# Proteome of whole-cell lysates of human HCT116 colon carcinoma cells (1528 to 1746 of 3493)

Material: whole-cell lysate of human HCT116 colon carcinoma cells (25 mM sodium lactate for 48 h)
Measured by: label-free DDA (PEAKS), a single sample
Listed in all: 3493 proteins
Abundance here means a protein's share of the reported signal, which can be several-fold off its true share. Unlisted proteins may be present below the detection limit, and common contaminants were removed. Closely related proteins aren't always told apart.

| symbol | amount (ppm) |
| --- | --- |
| GNAS | 58 |
| ACSF3 | 58 |
| AP3B1 | 57 |
| SCARB2 | 57 |
| BTF3L4 | 57 |
| COLGALT1 | 57 |
| ATP5PF | 57 |
| GLRX5 | 57 |
| RAB21 | 57 |
| RPS27L | 57 |
| COX15 | 57 |
| NSA2 | 57 |
| SAE1 | 56 |
| PFKL | 56 |
| RNMT | 56 |
| POLR1G | 56 |
| CPSF7 | 56 |
| PCYOX1 | 56 |
| IVD | 56 |
| GFM1 | 56 |
| GLRX3 | 56 |
| NT5DC3 | 56 |
| VAMP3 | 56 |
| OPA1 | 56 |
| HIGD2A | 55 |
| BID | 55 |
| LAMTOR1 | 55 |
| NDUFS4 | 55 |
| GNAI3 | 55 |
| SDF4 | 55 |
| HTRA2 | 55 |
| GLRX | 55 |
| AATF | 55 |
| LRBA | 54 |
| KITLG | 54 |
| RIDA | 54 |
| LLPH | 54 |
| DDAH2 | 54 |
| FAM98B | 54 |
| NOL11 | 54 |
| MRPL47 | 54 |
| UBXN1 | 54 |
| ENOPH1 | 54 |
| TWF1 | 54 |
| MTCH1 | 54 |
| BRI3BP | 54 |
| RAD21 | 54 |
| PDIA5 | 54 |
| RAB6A | 53 |
| CSTF1 | 53 |
| CAPZA2 | 53 |
| TSN | 53 |
| CKAP5 | 53 |
| SHTN1 | 53 |
| NIP7 | 53 |
| SUMF2 | 53 |
| DYNLL1 | 53 |
| WDR75 | 53 |
| NIT2 | 53 |
| UBE2V2 | 53 |
| REEP5 | 53 |
| HSDL1 | 53 |
| NAA10 | 53 |
| SCARB1 | 53 |
| CUL3 | 53 |
| UTP20 | 52 |
| ADRM1 | 52 |
| SPR | 52 |
| CCDC124 | 52 |
| STT3B | 52 |
| SUN1 | 52 |
| LSM4 | 52 |
| PDAP1 | 52 |
| CHCHD1 | 52 |
| TCF25 | 52 |
| HARS1 | 52 |
| ASNS | 52 |
| PSMD8 | 51 |
| AKAP8L | 51 |
| SEC62 | 51 |
| SGPL1 | 51 |
| NCOA5 | 51 |
| PPP1CC | 51 |
| PARN | 51 |
| MRPS18A | 51 |
| SERPINB1 | 51 |
| EIF1AX | 51 |
| FAM136A | 51 |
| SDF2L1 | 51 |
| TSR1 | 50 |
| CISD1 | 50 |
| AGL | 50 |
| BYSL | 50 |
| SPCS3 | 50 |
| CERS2 | 50 |
| XRCC1 | 50 |
| PNKP | 50 |
| EHD1 | 50 |
| LLGL2 | 50 |
| MTPAP | 49 |
| MAN1A1 | 49 |
| EXOSC7 | 49 |
| DNAJC3 | 49 |
| MYO1D | 49 |
| CAST | 49 |
| FYCO1 | 49 |
| UHRF1 | 49 |
| ABCC1 | 49 |
| SUPV3L1 | 49 |
| RBM42 | 49 |
| MRPL39 | 49 |
| PLXNB2 | 49 |
| ETF1 | 49 |
| LSS | 49 |
| CYFIP1 | 48 |
| LSM7 | 48 |
| GFPT2 | 48 |
| NDUFS7 | 48 |
| PCBD1 | 48 |
| MAT2B | 48 |
| H2AC18 | 48 |
| H2AC20 | 48 |
| CSNK2A2 | 48 |
| RAB1A | 48 |
| LSR | 48 |
| NPC2 | 48 |
| NAPRT | 48 |
| VPS26A | 47 |
| NUP107 | 47 |
| GSPT1 | 47 |
| PKP2 | 47 |
| HPRT1 | 47 |
| CARS1 | 47 |
| PRPF38B | 47 |
| PFDN5 | 47 |
| CPSF3 | 47 |
| DERL1 | 47 |
| PTPA | 47 |
| TMEM256 | 47 |
| SLTM | 47 |
| MSH6 | 47 |
| KGD4 | 46 |
| PLS1 | 46 |
| PELP1 | 46 |
| NOL7 | 46 |
| CPSF1 | 46 |
| TERF2 | 46 |
| GMFB | 46 |
| LARS2 | 46 |
| NIBAN2 | 46 |
| MRPL18 | 46 |
| NDUFA7 | 46 |
| SERPINB9 | 46 |
| NUP85 | 46 |
| OGFR | 46 |
| CPSF2 | 45 |
| NDUFB5 | 45 |
| ZRANB2 | 45 |
| PUS1 | 45 |
| WDR46 | 45 |
| ZNF638 | 45 |
| ATXN2L | 45 |
| SIN3A | 45 |
| COQ9 | 45 |
| UBR4 | 45 |
| CARHSP1 | 44 |
| MRPS11 | 44 |
| TBL2 | 44 |
| DIDO1 | 44 |
| SPTLC2 | 44 |
| SCRIB | 44 |
| PDLIM7 | 44 |
| EXOSC5 | 44 |
| TMA16 | 44 |
| STX7 | 44 |
| ISYNA1 | 44 |
| RPP30 | 44 |
| NOP14 | 44 |
| RTF2 | 44 |
| USP15 | 44 |
| ATAD1 | 44 |
| SAR1A | 44 |
| POLRMT | 44 |
| POGZ | 44 |
| TUBB4A | 44 |
| NUP43 | 44 |
| NPTN | 43 |
| ARMC10 | 43 |
| DNMT1 | 43 |
| NDUFA11 | 43 |
| CDC73 | 43 |
| CNN3 | 43 |
| PHF6 | 43 |
| VMP1 | 43 |
| ACACA | 43 |
| TRMT1L | 43 |
| EXOSC9 | 43 |
| PPP1R10 | 43 |
| FAR1 | 43 |
| DIABLO | 43 |
| MRPL13 | 43 |
| NDUFAF2 | 42 |
| UNC45A | 42 |
| ADK | 42 |
| PGM3 | 42 |
| CNPY3 | 42 |
| EXOSC4 | 42 |
| NKRF | 42 |
| AAAS | 42 |
| MYG1 | 42 |
| MCCC2 | 42 |
| PEX14 | 42 |
| EHD4 | 42 |
| DCTN2 | 42 |
| NDUFB4 | 42 |
| SCAMP3 | 41 |
| SUPT6H | 41 |
| ITPA | 41 |
| PRRC2C | 41 |